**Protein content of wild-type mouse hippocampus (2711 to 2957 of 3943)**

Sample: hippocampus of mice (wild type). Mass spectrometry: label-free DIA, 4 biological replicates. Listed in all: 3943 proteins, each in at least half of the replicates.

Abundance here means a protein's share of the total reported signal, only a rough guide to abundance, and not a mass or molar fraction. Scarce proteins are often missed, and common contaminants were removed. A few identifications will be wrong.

2711. Smpd3; 16 ppm
2712. Swap70; 16 ppm
2713. Tcof1; 16 ppm
2714. Bzw2; 16 ppm
2715. Elmo1; 16 ppm
2716. Q3UE31 (Uncharacterized protein KIAA0930 homolog); 16 ppm
2717. Gstm4; 16 ppm
2718. Gatm; 16 ppm
2719. Dusp28; 16 ppm, detected in 3 of 4
2720. Tnc; 16 ppm
2721. Sos1; 16 ppm
2722. Acsf3; 16 ppm
2723. Ndufb9; 16 ppm
2724. Csad; 16 ppm
2725. L2hgdh; 16 ppm
2726. Tmed8; 16 ppm
2727. Scyl1; 16 ppm
2728. Eif2b4; 16 ppm
2729. Acsl1; 16 ppm, detected in 2 of 4
2730. Cdk11b; 16 ppm
2731. Srsf4; 16 ppm
2732. Dnaja3; 16 ppm
2733. Nsun2; 16 ppm
2734. Rnf20; 16 ppm
2735. Ralb; 16 ppm
2736. Nsmf; 15 ppm
2737. Nhlrc2; 15 ppm
2738. Acbd6; 15 ppm
2739. Trappc1; 15 ppm
2740. Idi1; 15 ppm
2741. Akt1; 15 ppm
2742. Pam; 15 ppm
2743. Chid1; 15 ppm
2744. Larp7; 15 ppm
2745. Ndufa10; 15 ppm, detected in 3 of 4
2746. Nr3c1; 15 ppm
2747. Atrx; 15 ppm
2748. Bckdhb; 15 ppm
2749. Pym1; 15 ppm
2750. Clptm1; 15 ppm
2751. Ubl4a; 15 ppm
2752. Eml4; 15 ppm
2753. Anp32e; 15 ppm
2754. Sacs; 15 ppm
2755. Ndufa2; 15 ppm
2756. Surf4; 15 ppm
2757. Tyw5; 15 ppm
2758. Aarsd1; 15 ppm
2759. Lrsam1; 15 ppm
2760. Otud4; 15 ppm, detected in 3 of 4
2761. Gopc; 15 ppm
2762. Them6; 15 ppm
2763. Stmn3; 15 ppm
2764. Rpl10a; 15 ppm
2765. Arhgef9; 15 ppm
2766. Smad2; 15 ppm
2767. Ago1; 15 ppm
2768. Sfxn3; 15 ppm
2769. Gns; 15 ppm
2770. Doc2a; 15 ppm
2771. Larp6; 15 ppm
2772. Ciao1; 15 ppm
2773. Shoc2; 15 ppm
2774. Tbc1d5; 15 ppm
2775. Ephx1; 15 ppm
2776. Cacna2d3; 15 ppm
2777. Khk; 15 ppm
2778. Nrip2; 15 ppm
2779. Mmab; 15 ppm
2780. Hspbp1; 15 ppm, detected in 2 of 4
2781. Msrb2; 15 ppm
2782. Ndufaf2; 15 ppm
2783. Pik3r1; 15 ppm
2784. Aktip; 15 ppm
2785. Vps4b; 15 ppm
2786. P33monox; 15 ppm
2787. Nup93; 15 ppm
2788. Rab33a; 15 ppm
2789. Ehd4; 15 ppm
2790. Mtpn; 15 ppm
2791. Sf3b3; 15 ppm
2792. Rap2a; 15 ppm
2793. Fgf1; 15 ppm
2794. Ndufb7; 15 ppm
2795. Rpa2; 15 ppm
2796. Supt4h1a/Supt4h1b; 15 ppm
2797. Pfkfb2; 15 ppm
2798. Trappc11; 15 ppm
2799. L1cam; 15 ppm
2800. Dlgap2; 15 ppm
2801. Gorasp2; 15 ppm
2802. Ktn1; 15 ppm
2803. Actn2; 15 ppm
2804. Ptbp1; 14 ppm
2805. Homer3; 14 ppm
2806. Lyrm7; 14 ppm
2807. Camk1; 14 ppm
2808. Tsr2; 14 ppm
2809. Arhgef12; 14 ppm
2810. Rilpl1; 14 ppm
2811. Apba2; 14 ppm
2812. Map2k7; 14 ppm
2813. Extl2; 14 ppm, detected in 2 of 4
2814. Q8C3W1 (Uncharacterized protein C1orf198 homolog); 14 ppm
2815. Slc4a10; 14 ppm
2816. Uvrag; 14 ppm
2817. Ctbp2; 14 ppm, detected in 3 of 4
2818. Prdx4; 14 ppm
2819. Scfd1; 14 ppm
2820. Glb1; 14 ppm
2821. Rcan1; 14 ppm
2822. Fen1; 14 ppm
2823. Sephs1; 14 ppm
2824. Dcxr; 14 ppm
2825. Rpgr; 14 ppm
2826. Rmnd5a; 14 ppm
2827. Nudcd2; 14 ppm
2828. Max; 14 ppm, detected in 3 of 4
2829. Get4; 14 ppm
2830. Tmx4; 14 ppm
2831. Nt5c3b; 14 ppm
2832. Ttc38; 14 ppm
2833. Elp3; 14 ppm
2834. Atl2; 14 ppm
2835. Fbxw5; 14 ppm
2836. Txndc17; 14 ppm
2837. Akt2; 14 ppm
2838. Src; 14 ppm
2839. Syt7; 14 ppm
2840. Camlg; 14 ppm
2841. Hexim1; 14 ppm
2842. Phospho1; 14 ppm
2843. Traf3; 14 ppm
2844. Stmn2; 14 ppm
2845. Gab2; 14 ppm, detected in 3 of 4
2846. Tmem43; 14 ppm, detected in 3 of 4
2847. Usp19; 14 ppm
2848. Phaf1; 14 ppm
2849. Rcan2; 14 ppm, detected in 3 of 4
2850. Tusc2; 14 ppm
2851. Shtn1; 14 ppm
2852. Txndc9; 14 ppm
2853. Vasp; 14 ppm
2854. Ntrk2; 14 ppm
2855. Lypla1; 14 ppm
2856. Tsc1; 14 ppm
2857. Sec62; 14 ppm
2858. Gdpgp1; 14 ppm
2859. Lynx1; 14 ppm
2860. Ahnak; 14 ppm
2861. Tsc22d2; 14 ppm
2862. Oxsm; 14 ppm
2863. Ccdc85c; 13 ppm, detected in 3 of 4
2864. Ubac1; 13 ppm
2865. Wdr45; 13 ppm
2866. Sirt5; 13 ppm, detected in 3 of 4
2867. Nyap2; 13 ppm
2868. Tmed9; 13 ppm, detected in 3 of 4
2869. Upf2; 13 ppm
2870. Ppfia4; 13 ppm
2871. Commd4; 13 ppm
2872. Nt5c1a; 13 ppm
2873. Papss2; 13 ppm, detected in 3 of 4
2874. Cpq; 13 ppm
2875. Cntn2; 13 ppm
2876. Brap; 13 ppm
2877. Angel2; 13 ppm
2878. Mapk14; 13 ppm
2879. Tom1; 13 ppm, detected in 3 of 4
2880. Thumpd3; 13 ppm
2881. Srrm1; 13 ppm
2882. Atg3; 13 ppm
2883. Mast1; 13 ppm
2884. Mtmr6; 13 ppm
2885. Pabpc4; 13 ppm
2886. Niban2; 13 ppm
2887. Psme1; 13 ppm
2888. Rpl12; 13 ppm
2889. Ero1a; 13 ppm
2890. Rab22a; 13 ppm
2891. Usp47; 13 ppm
2892. Ranbp9; 13 ppm
2893. Crybb1; 13 ppm
2894. Ccdc9; 13 ppm
2895. Bclaf1; 13 ppm
2896. Rae1; 13 ppm
2897. Tex2; 13 ppm, detected in 3 of 4
2898. Arsa; 13 ppm
2899. Birc6; 13 ppm
2900. Zfyve1; 13 ppm
2901. Smcr8; 13 ppm
2902. Aldh18a1; 13 ppm
2903. Nub1; 13 ppm, detected in 3 of 4
2904. Mettl26; 13 ppm
2905. Chac2; 13 ppm
2906. Ptges2; 13 ppm
2907. Zfand1; 13 ppm
2908. Zmym3; 13 ppm
2909. Zc3h7b; 13 ppm
2910. Strip2; 13 ppm, detected in 3 of 4
2911. Hnrnph3; 13 ppm
2912. Gng12; 13 ppm
2913. Gna11; 13 ppm
2914. Wdr5; 13 ppm
2915. Cfap20; 13 ppm
2916. Amt; 13 ppm
2917. Mvd; 13 ppm
2918. Pcbd2; 13 ppm
2919. Gria1; 13 ppm
2920. Dnajb2; 13 ppm
2921. Mlec; 13 ppm
2922. Msi2; 13 ppm, detected in 3 of 4
2923. Rac3; 13 ppm
2924. Ddost; 13 ppm, detected in 3 of 4
2925. Fam91a1; 13 ppm
2926. Cfb; 12 ppm
2927. Cdc42ep4; 12 ppm
2928. Cmtr1; 12 ppm
2929. Ylpm1; 12 ppm
2930. Lsm7; 12 ppm
2931. Xpot; 12 ppm
2932. Nras; 12 ppm
2933. Plin4; 12 ppm
2934. Rabepk; 12 ppm
2935. Ssu72; 12 ppm
2936. Ptprd; 12 ppm
2937. Magi2; 12 ppm
2938. Pcbp4; 12 ppm
2939. Prpf8; 12 ppm
2940. Gtf2f2; 12 ppm
2941. Aldh3a2; 12 ppm
2942. Nrip3; 12 ppm
2943. Naa35; 12 ppm
2944. RTRAF; 12 ppm
2945. Cfap36; 12 ppm
2946. Tmem132b; 12 ppm
2947. Capn5; 12 ppm, detected in 3 of 4
2948. Ddhd1; 12 ppm
2949. Ankrd13d; 12 ppm
2950. Ehd2; 12 ppm
2951. Pde12; 12 ppm
2952. Fntb; 12 ppm
2953. Ptprn; 12 ppm
2954. Npepl1; 12 ppm
2955. Bax; 12 ppm
2956. Pcmtd1; 12 ppm
2957. Prmt8; 12 ppm